# PI 14:0_20:4

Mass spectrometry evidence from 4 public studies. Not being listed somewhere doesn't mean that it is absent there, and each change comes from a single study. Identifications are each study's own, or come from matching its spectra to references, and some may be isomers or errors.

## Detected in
  liver (Mus musculus) [2 studies]
  MIA PaCa-2 cells (Homo sapiens) [1 study]

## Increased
  lauric acid-rich diet vs normal chow, both with vehicle [plasma of female mice with experimental autoimmune encephalomyelitis]: 18x (n=9)

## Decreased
  chronic 10% CCl4 vs olive oil control [liver of adult male mice]: 2.5x (n=6)
  acute 1% CCl4 vs olive oil control [liver of adult male mice]: 1.8x (n=6)
  acute 5% CCl4 vs olive oil control [liver of adult male mice]: 1.6x (n=6)